## nktr.S (NK-tumor recognition protein isoform X1) in Xenopus laevis

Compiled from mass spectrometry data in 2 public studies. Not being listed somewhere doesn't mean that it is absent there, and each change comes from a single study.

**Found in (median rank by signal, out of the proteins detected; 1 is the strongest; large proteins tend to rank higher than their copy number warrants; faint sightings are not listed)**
oocytes | rank 560 of 5100 (1 study)

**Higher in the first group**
chromatin-bound proteins from sperm chromatin incubated in Xenopus laevis egg extract | Polk depletion vs mock depletion, on UV-C treated sperm chromatin | 1.9× (n=4)
chromatin-bound proteins from sperm chromatin incubated in Xenopus laevis egg extract | Rev1 depletion vs mock depletion, on UV-C treated sperm chromatin | 1.8× (n=4)